Proteome of Streptococcus pneumoniae carriage isolate BHN418 in exponential growth in chemically defined medium (1 to 301 of 1508)

BHN418 is a serotype 6B Streptococcus pneumoniae strain isolated from a healthy carrier. Whole cells were grown in a glucose-rich chemically defined medium and harvested in exponential phase, two hours after inoculation. Proteins were quantified by label-free data-independent mass spectrometry against a combined protein database of this and a second pneumococcal isolate, so many entries carry the other isolate's gene identifiers.

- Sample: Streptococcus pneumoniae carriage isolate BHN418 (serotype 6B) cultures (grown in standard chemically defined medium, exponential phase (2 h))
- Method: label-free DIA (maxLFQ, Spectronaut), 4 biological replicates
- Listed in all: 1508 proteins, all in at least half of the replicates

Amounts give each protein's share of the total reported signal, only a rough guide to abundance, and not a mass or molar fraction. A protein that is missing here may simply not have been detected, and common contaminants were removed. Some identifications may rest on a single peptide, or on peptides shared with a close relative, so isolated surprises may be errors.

1. BHN100_01056 (50S ribosomal protein L32): 47000 ppm
2. BHN100_00408 (50S ribosomal protein L7/L12): 23000 ppm
3. BHN100_02047 (30S ribosomal protein S16): 18000 ppm
4. BHN100_01042 (hypothetical protein): 14000 ppm
5. BHN100_00171 (Peptide deformylase): 13000 ppm
6. BHN100_02033 (hypothetical protein): 11000 ppm
7. BHN100_01495 (50S ribosomal protein L29): 10000 ppm
8. BHN100_01504 (30S ribosomal protein S5): 10000 ppm
9. BHN100_00773 (50S ribosomal protein L20): 9700 ppm
10. BHN100_01047 (30S Ribosomal protein S1): 7800 ppm
11. BHN100_01494 (50S ribosomal protein L16): 7400 ppm
12. BHN100_00772 (Lactoylglutathione lyase): 7300 ppm
13. BHN100_01134 (30S ribosomal protein S2): 6800 ppm
14. BHN100_01556 (Glyceraldehyde-3-phosphate dehydrogenase): 6300 ppm
15. BHN100_00674 (ATP synthase subunit c): 5800 ppm
16. BHN100_01805 (Phosphocarrier protein HPr): 5700 ppm
17. BHN100_00271 (50S ribosomal protein L1): 5500 ppm
18. BHN100_01506 (50S ribosomal protein L15): 5300 ppm
19. BHN100_00426 (hypothetical protein): 5200 ppm
20. BHN100_00695 (Elongation factor Tu): 5100 ppm
21. BHN100_00375 (Thiol peroxidase): 5000 ppm
22. BHN100_00491 (hypothetical protein): 4800 ppm
23. BHN100_01821 (DNA-binding protein HU): 4700 ppm
24. BHN100_01868 (30S ribosomal protein S12): 4500 ppm
25. BHN100_01043 (Pyrrolidone-carboxylate peptidase): 4300 ppm
26. BHN100_00409 (50S ribosomal protein L10): 4300 ppm
27. BHN100_01952 (hypothetical protein): 4100 ppm
28. BHN100_00465 (30S ribosomal protein S21): 4100 ppm
29. BHN100_01486 (30S ribosomal protein S10): 3700 ppm
30. BHN100_01195 (4-hydroxy-tetrahydrodipicolinate synthase): 3500 ppm
31. BHN100_01664 (Pyruvate oxidase): 3500 ppm
32. BHN100_01665 (hypothetical protein): 3100 ppm
33. BHN100_00592 (30S ribosomal protein S20): 3000 ppm
34. BHN100_00509 (hypothetical protein): 2900 ppm
35. BHN100_01650 (50S ribosomal protein L21): 2900 ppm
36. BHN100_01807 (Enolase): 2800 ppm
37. BHN100_00599 (Membrane lipoprotein TmpC): 2800 ppm
38. BHN100_01444 (hypothetical protein): 2800 ppm
39. BHN100_01866 (Elongation factor G): 2700 ppm
40. BHN100_01489 (50S ribosomal protein L23): 2600 ppm
41. BHN100_00323 (hypothetical protein): 2600 ppm
42. BHN100_01500 (Alternate 30S ribosomal protein S14): 2500 ppm
43. BHN100_00815 (UDP-glucose 4-epimerase): 2500 ppm
44. BHN100_00270 (50S ribosomal protein L11): 2400 ppm
45. BHN100_01511 (30S ribosomal protein S13): 2400 ppm
46. BHN100_00180 (30S ribosomal protein S6): 2200 ppm
47. BHN100_01559 (hypothetical protein): 2200 ppm
48. BHN418_01688 (tRNA (adenine(22)-N(1))-methyltransferase): 2100 ppm
49. BHN100_00083 (Oligopeptide-binding protein AmiA): 2100 ppm
50. BHN100_01490 (50S ribosomal protein L2): 2100 ppm
51. BHN100_01498 (50S ribosomal protein L24): 2000 ppm
52. BHN100_01733 (Pyruvate kinase): 1900 ppm
53. BHN100_00182 (30S ribosomal protein S18): 1800 ppm
54. BHN100_01502 (50S ribosomal protein L6): 1800 ppm
55. BHN100_01456 (hypothetical protein): 1800 ppm
56. BHN100_01488 (50S ribosomal protein L4): 1800 ppm
57. BHN100_00656 (Phosphoglycerate kinase): 1800 ppm
58. BHN100_00512 (hypothetical protein): 1700 ppm
59. BHN100_01493 (30S ribosomal protein S3): 1700 ppm
60. BHN100_01497 (50S ribosomal protein L14): 1700 ppm
61. BHN100_01509 (Translation initiation factor IF-1): 1600 ppm
62. BHN100_01501 (30S ribosomal protein S8): 1600 ppm
63. BHN100_00052 (10 kDa chaperonin): 1500 ppm
64. BHN100_01121 (Inosine-5'-monophosphate dehydrogenase): 1500 ppm
65. BHN100_00051 (60 kDa chaperonin): 1500 ppm
66. BHN100_01163 (Initiation-control protein YabA): 1500 ppm
67. BHN100_00973 (Fructose-bisphosphate aldolase): 1500 ppm
68. BHN100_02086 (50S ribosomal protein L9): 1500 ppm
69. BHN100_01832 (GTP-binding protein TypA/BipA): 1400 ppm
70. BHN100_01873 (30S ribosomal protein S4): 1400 ppm
71. BHN100_01393 (Hydroxymethylglutaryl-CoA synthase): 1400 ppm
72. BHN100_02088 (Ribosome hibernation promotion factor): 1400 ppm
73. BHN100_01681 (Leucine-, isoleucine-, valine-, threonine-, and alanine-binding protein): 1400 ppm
74. BHN100_01505 (50S ribosomal protein L30): 1300 ppm
75. BHN100_00346 (hypothetical protein): 1300 ppm
76. BHN100_01515 (hypothetical protein): 1300 ppm
77. BHN100_01514 (50S ribosomal protein L17): 1300 ppm
78. BHN100_01499 (50S ribosomal protein L5): 1300 ppm
79. BHN100_00934 (Transketolase): 1300 ppm
80. BHN100_00875 (hypothetical protein): 1300 ppm
81. BHN100_00212 (Fe-S protein maturation auxiliary factor SufT): 1200 ppm
82. BHN100_00387 (Cell division protein FtsZ): 1200 ppm
83. BHN100_01512 (30S ribosomal protein S11): 1200 ppm
84. BHN100_00754 (Foldase protein PrsA): 1200 ppm
85. BHN100_01744 (Oligopeptide-binding protein SarA): 1200 ppm
86. BHN100_01339 (L-lactate dehydrogenase): 1200 ppm
87. BHN100_01426 (Thioredoxin): 1200 ppm
88. BHN100_01003 (putative MFS-type transporter YhjX): 1200 ppm
89. BHN100_00175 (Chromate reductase): 1200 ppm
90. BHN100_01044 (hypothetical protein): 1200 ppm
91. BHN100_01996 (Amino-acid carrier protein AlsT): 1200 ppm
92. BHN100_00602 (hypothetical protein): 1200 ppm
93. BHN100_00648 (Riboflavin transporter RibU): 1100 ppm
94. BHN100_00080 (Oligopeptide transport ATP-binding protein OppD): 1100 ppm
95. BHN100_01989 (Trigger factor): 1100 ppm
96. BHN100_01273 (putative metal-dependent hydrolase YcfH): 1100 ppm
97. BHN100_01682 (High-affinity branched-chain amino acid transport system permease protein LivH): 1100 ppm
98. BHN100_01804 (Glutaredoxin-like protein NrdH): 1100 ppm
99. BHN100_00081 (Oligopeptide transport system permease protein OppC): 1000 ppm
100. BHN100_01187 (Serine hydroxymethyltransferase): 1000 ppm
101. BHN100_00379 (2,3-bisphosphoglycerate-dependent phosphoglycerate mutase): 1000 ppm
102. BHN100_01651 (hypothetical protein): 1000 ppm
103. BHN418_01886 (Indole-3-glycerol phosphate synthase): 1000 ppm
104. BHN100_00601 (putative riboflavin import permease protein RfuC): 1000 ppm
105. BHN100_00065 (putative transcriptional regulatory protein YeeN): 1000 ppm
106. BHN100_01293 (Aspartate--ammonia ligase): 960 ppm
107. BHN100_00608 (50S ribosomal protein L13): 950 ppm
108. BHN100_00431 (3-dehydroquinate dehydratase): 940 ppm
109. BHN100_00522 (50S ribosomal protein L19): 940 ppm
110. BHN100_01387 (hypothetical protein): 920 ppm
111. BHN100_00355 (30S ribosomal protein S15): 920 ppm
112. BHN100_01806 (Phosphoenolpyruvate-protein phosphotransferase): 910 ppm
113. BHN100_00680 (ATP synthase subunit beta): 900 ppm
114. BHN100_00266 (Branched-chain amino acid transport system 2 carrier protein): 900 ppm
115. BHN100_00163 (hypothetical protein): 900 ppm
116. BHN100_01684 (Lipopolysaccharide export system ATP-binding protein LptB): 890 ppm
117. BHN100_01975 (6-phosphogluconate dehydrogenase, decarboxylating): 880 ppm
118. BHN100_01646 (NADP-specific glutamate dehydrogenase): 870 ppm
119. BHN100_01927 (HTH-type transcriptional repressor GamR): 860 ppm
120. BHN100_00705 (Glycine--tRNA ligase alpha subunit): 860 ppm
121. BHN100_01942 (Ktr system potassium uptake protein A): 850 ppm
122. BHN100_00345 (Cytidylate kinase): 850 ppm
123. BHN100_00126 (PTS system mannose-specific EIID component): 850 ppm
124. BHN100_01503 (50S ribosomal protein L18): 830 ppm
125. BHN100_01006 (hypothetical protein): 830 ppm
126. BHN100_00417 (hypothetical protein): 830 ppm
127. BHN100_01709 (FeS cluster assembly protein SufB): 820 ppm
128. BHN418_00351 (hypothetical protein): 800 ppm
129. BHN100_00858 (N-(5'-phosphoribosyl)anthranilate isomerase): 800 ppm
130. BHN100_01487 (50S ribosomal protein L3): 790 ppm
131. BHN100_00607 (30S ribosomal protein S9): 790 ppm
132. BHN100_00073 (Aspartate--tRNA ligase): 790 ppm
133. BHN100_02084 (hypothetical protein): 780 ppm
134. BHN100_01173 (hypothetical protein): 780 ppm
135. BHN100_00449 (Phosphate import ATP-binding protein PstB 3): 770 ppm
136. BHN100_01382 (SkfA peptide export ATP-binding protein SkfE): 770 ppm
137. BHN100_01425 (hypothetical protein): 760 ppm
138. BHN100_01712 (hypothetical protein): 750 ppm
139. BHN100_01719 (PTS system fructose-specific EIIABC component): 750 ppm
140. BHN100_01263 (Catabolite control protein A): 740 ppm
141. BHN100_00671 (Transcription elongation factor GreA): 740 ppm
142. BHN100_00977 (putative ABC transporter ATP-binding protein): 730 ppm
143. BHN100_01732 (ATP-dependent 6-phosphofructokinase): 720 ppm
144. BHN100_00954 (hypothetical protein): 720 ppm
145. BHN100_00811 (Petrobactin-binding protein YclQ): 710 ppm
146. BHN100_00121 (Guanine/hypoxanthine permease PbuO): 700 ppm
147. BHN100_01517 (2,3-bisphosphoglycerate-dependent phosphoglycerate mutase): 700 ppm
148. BHN100_00652 (putative DNA-directed RNA polymerase subunit delta): 690 ppm
149. BHN100_01186 (hypothetical protein): 690 ppm
150. BHN100_01448 (Methionine import ATP-binding protein MetN): 680 ppm
151. BHN100_01130 (Energy-coupling factor transporter transmembrane protein EcfT): 670 ppm
152. BHN100_01696 (Superoxide dismutase): 670 ppm
153. BHN100_01675 (DegV domain-containing protein): 670 ppm
154. BHN100_01445 (L-cystine-binding protein TcyA): 660 ppm
155. BHN100_02003 (hypothetical protein): 660 ppm
156. BHN100_01718 (Tagatose-6-phosphate kinase): 660 ppm
157. BHN100_01416 (RNA-binding protein YhbY): 660 ppm
158. BHN100_01662 (hypothetical protein): 650 ppm
159. BHN100_00181 (Single-stranded DNA-binding protein): 650 ppm
160. BHN100_00458 (Acid sugar phosphatase): 640 ppm
161. BHN100_00907 (Queuine tRNA-ribosyltransferase): 640 ppm
162. BHN100_00195 (Redox-sensing transcriptional repressor Rex): 640 ppm
163. BHN100_00560 (Aminopeptidase N): 640 ppm
164. BHN418_00544 (hypothetical protein): 630 ppm
165. BHN100_01492 (50S ribosomal protein L22): 630 ppm
166. BHN100_00685 (L-cystine transport system permease protein YecS): 620 ppm
167. BHN100_01496 (30S ribosomal protein S17): 620 ppm
168. BHN100_00306 (hypothetical protein): 620 ppm
169. BHN100_00790 (hypothetical protein): 620 ppm
170. BHN100_00249 (4-hydroxymandelate oxidase): 610 ppm
171. BHN100_02019 (Elongation factor P): 610 ppm
172. BHN100_02011 (3-hydroxyacyl-[acyl-carrier-protein] dehydratase FabZ): 610 ppm
173. BHN100_00373 (Manganese transport system membrane protein MntB): 610 ppm
174. BHN100_00343 (hypothetical protein): 600 ppm
175. BHN100_01367 (Phospho-2-dehydro-3-deoxyheptonate aldolase, Tyr-sensitive): 600 ppm
176. BHN100_02075 (Tyrosine--tRNA ligase): 600 ppm
177. BHN100_01997 (hypothetical protein): 600 ppm
178. BHN100_00711 (putative NADH oxidase): 600 ppm
179. BHN100_00706 (Glycine--tRNA ligase beta subunit): 590 ppm
180. BHN100_00415 (Homoserine dehydrogenase): 590 ppm
181. BHN100_01999 (Serine--tRNA ligase): 590 ppm
182. BHN100_00348 (UDP-glucose 4-epimerase): 590 ppm
183. BHN100_00104 (Putative ribose-phosphate pyrophosphokinase 2): 590 ppm
184. BHN100_01146 (Polyamine aminopropyltransferase): 580 ppm
185. BHN100_00082 (Glutathione transport system permease protein GsiC): 580 ppm
186. BHN100_00187 (putative manganese-dependent inorganic pyrophosphatase): 580 ppm
187. BHN100_01002 (putative pyridine nucleotide-disulfide oxidoreductase RclA): 570 ppm
188. BHN100_00615 (Chaperone protein DnaK): 570 ppm
189. BHN418_01214 (hypothetical protein): 570 ppm
190. BHN100_00686 (Glutamine transport ATP-binding protein GlnQ): 560 ppm
191. BHN100_01708 (putative ABC transporter ATP-binding protein): 560 ppm
192. BHN100_00775 (Translation initiation factor IF-3): 560 ppm
193. BHN100_00687 (Arginine-binding extracellular protein ArtP): 560 ppm
194. BHN100_01397 (hypothetical protein): 560 ppm
195. BHN100_01296 (putative protein YlbL): 560 ppm
196. BHN100_01781 (putative transcription repressor NiaR): 550 ppm
197. BHN100_02067 (Glycerol-3-phosphate dehydrogenase): 540 ppm
198. BHN100_01652 (50S ribosomal protein L27): 540 ppm
199. BHN100_01072 (ATP-dependent zinc metalloprotease FtsH): 540 ppm
200. BHN100_00340 (Pyridoxine kinase): 530 ppm
201. BHN100_01854 (Dihydrolipoyl dehydrogenase): 520 ppm
202. BHN100_01552 (Polyisoprenyl-teichoic acid--peptidoglycan teichoic acid transferase TagU): 520 ppm
203. BHN100_01196 (Aspartate-semialdehyde dehydrogenase): 520 ppm
204. BHN100_00688 (hypothetical protein): 520 ppm
205. BHN100_00127 (Aminopeptidase C): 520 ppm
206. BHN100_00455 (hypothetical protein): 520 ppm
207. BHN100_01863 (hypothetical protein): 520 ppm
208. BHN100_00495 (UTP--glucose-1-phosphate uridylyltransferase): 520 ppm
209. BHN100_01170 (Uridylate kinase): 510 ppm
210. BHN100_00836 (Exodeoxyribonuclease): 510 ppm
211. BHN100_02029 (Ketol-acid reductoisomerase (NADP(+))): 510 ppm
212. BHN100_00499 (Ribitol-5-phosphate cytidylyltransferase): 510 ppm
213. BHN100_00625 (Accessory gene regulator protein A): 510 ppm
214. BHN100_01786 (Formate--tetrahydrofolate ligase 1): 510 ppm
215. BHN100_02040 (dTDP-glucose 4,6-dehydratase): 510 ppm
216. BHN100_01792 (Galactose-6-phosphate isomerase subunit LacA): 500 ppm
217. BHN100_00744 (5'-methylthioadenosine/S-adenosylhomocysteine nucleosidase): 500 ppm
218. BHN100_00563 (Thiol-disulfide oxidoreductase ResA): 500 ppm
219. BHN100_00413 (Peptide methionine sulfoxide reductase MsrA/MsrB 1): 490 ppm
220. BHN418_00538 (putative capsular polysaccharide biosynthesis protein YwqC): 480 ppm
221. BHN100_00955 (hypothetical protein): 480 ppm
222. BHN100_01693 (S-adenosylmethionine synthase): 480 ppm
223. BHN100_01969 (Penicillin-binding protein 1A): 480 ppm
224. BHN100_01223 (Modulator of FtsH protease HflK): 480 ppm
225. BHN100_01107 (Serine protease Do-like HtrA): 480 ppm
226. BHN100_00906 (hypothetical protein): 480 ppm
227. BHN100_02021 (Glutamyl-tRNA(Gln) amidotransferase subunit A): 470 ppm
228. BHN100_00447 (Phosphate-specific transport system accessory protein PhoU): 470 ppm
229. BHN100_02055 (hypothetical protein): 470 ppm
230. BHN100_00579 (Arginine transport system permease protein ArtQ): 470 ppm
231. BHN100_00448 (Phosphate import ATP-binding protein PstB 3): 460 ppm
232. BHN100_00446 (Glutamine-binding periplasmic protein): 460 ppm
233. BHN100_00678 (ATP synthase subunit alpha): 460 ppm
234. BHN100_00079 (Oligopeptide transport ATP-binding protein OppF): 460 ppm
235. BHN100_01474 (hypothetical protein): 460 ppm
236. BHN100_02039 (dTDP-4-dehydrorhamnose reductase): 460 ppm
237. BHN100_01772 (Signal recognition particle receptor FtsY): 460 ppm
238. BHN100_01319 (Autolysin): 460 ppm
239. BHN100_01687 (Peptide chain release factor 2): 460 ppm
240. BHN100_00689 (Phosphoglucomutase): 450 ppm
241. BHN100_00056 (Thioredoxin-like protein YtpP): 450 ppm
242. BHN100_01133 (Secreted 45 kDa protein): 450 ppm
243. BHN100_00801 (hypothetical protein): 450 ppm
244. BHN100_01678 (Uracil phosphoribosyltransferase): 450 ppm
245. BHN100_00659 (Glutamine synthetase): 450 ppm
246. BHN100_01864 (Putative HAD-hydrolase YfnB): 450 ppm
247. BHN100_01431 (Orotate phosphoribosyltransferase): 440 ppm
248. BHN100_00747 (Bifunctional protein GlmU): 440 ppm
249. BHN100_01369 (Protein translocase subunit SecA): 440 ppm
250. BHN100_00462 (hypothetical protein): 430 ppm
251. BHN100_00763 (Dephospho-CoA kinase): 430 ppm
252. BHN100_00528 (50S ribosomal protein L31 type B): 430 ppm
253. BHN100_00722 (Thioredoxin reductase): 430 ppm
254. BHN100_01932 (PTS system mannose-specific EIIAB component): 430 ppm
255. BHN100_00371 (Neutral endopeptidase): 430 ppm
256. BHN418_00499 (hypothetical protein): 420 ppm
257. BHN100_02022 (Glutamyl-tRNA(Gln) amidotransferase subunit C): 420 ppm
258. BHN100_01041 (hypothetical protein): 420 ppm
259. BHN100_00161 (CdaA regulatory protein CdaR): 420 ppm
260. BHN100_01887 (GDP-L-fucose synthase): 420 ppm
261. BHN100_01135 (Elongation factor Ts): 420 ppm
262. BHN100_00724 (Peptide deformylase): 420 ppm
263. BHN100_01766 (GMP reductase): 420 ppm
264. BHN100_01739 (Glutathione reductase): 420 ppm
265. BHN100_00254 (Ribonuclease J 2): 420 ppm
266. BHN100_00803 (dITP/XTP pyrophosphatase): 420 ppm
267. BHN100_00388 (Cell division protein FtsA): 420 ppm
268. BHN100_00712 (Pyridoxal 5'-phosphate synthase subunit PdxS): 410 ppm
269. BHN100_00761 (putative protein-export membrane protein SecG): 410 ppm
270. BHN100_00904 (Pyrrolidone-carboxylate peptidase): 410 ppm
271. BHN100_01081 (Ribosome-binding ATPase YchF): 410 ppm
272. BHN100_01325 (Hemolysin A): 410 ppm
273. BHN100_01137 (33 kDa chaperonin): 410 ppm
274. BHN100_00843 (UDP-4-amino-4-deoxy-L-arabinose--oxoglutarate aminotransferase): 400 ppm
275. BHN100_00262 (Putative NAD(P)H nitroreductase): 400 ppm
276. BHN100_02008 (3-oxoacyl-[acyl-carrier-protein] reductase FabG): 400 ppm
277. BHN100_01171 (Ribosome-recycling factor): 400 ppm
278. BHN100_01843 (Transcriptional regulator CtsR): 400 ppm
279. BHN100_01729 (Arginine regulator): 400 ppm
280. BHN100_00653 (CTP synthase): 400 ppm
281. BHN100_01202 (Peptidase T): 390 ppm
282. BHN100_01867 (30S ribosomal protein S7): 390 ppm
283. BHN100_00263 (Beta-Ala-Xaa dipeptidase): 390 ppm
284. BHN100_01578 (Transcription termination/antitermination protein NusA): 390 ppm
285. BHN100_02001 (Aspartokinase 3): 390 ppm
286. BHN100_01104 (DNA polymerase III subunit beta): 390 ppm
287. BHN100_01575 (hypothetical protein): 380 ppm
288. BHN100_00452 (Phosphate-binding protein PstS 1): 380 ppm
289. BHN100_01269 (Glutamate-pyruvate aminotransferase AlaA): 380 ppm
290. BHN100_01035 (Glycerol-3-phosphate acyltransferase): 380 ppm
291. BHN100_01400 (Protein phosphatase PhpP): 370 ppm
292. BHN100_00679 (ATP synthase gamma chain): 370 ppm
293. BHN100_02070 (5-formyltetrahydrofolate cyclo-ligase): 370 ppm
294. BHN100_00723 (Putative TrmH family tRNA/rRNA methyltransferase): 370 ppm
295. BHN100_01314 (Mycothiol acetyltransferase): 370 ppm
296. BHN100_01813 (Glucose-1-phosphate adenylyltransferase): 370 ppm
297. BHN100_00382 (Cell division protein DivIVA): 370 ppm
298. BHN100_00145 (Adenine phosphoribosyltransferase): 370 ppm
299. BHN100_01577 (Ribosome maturation factor RimP): 360 ppm
300. BHN100_01464 (Holliday junction ATP-dependent DNA helicase RuvA): 360 ppm
301. BHN100_02048 (hypothetical protein): 360 ppm

Ribosomal subunits and translation factors make up much of the top of the list. Central metabolic enzymes are also prominent, including glyceraldehyde-3-phosphate dehydrogenase, enolase, pyruvate oxidase and UDP-glucose 4-epimerase of galactose metabolism.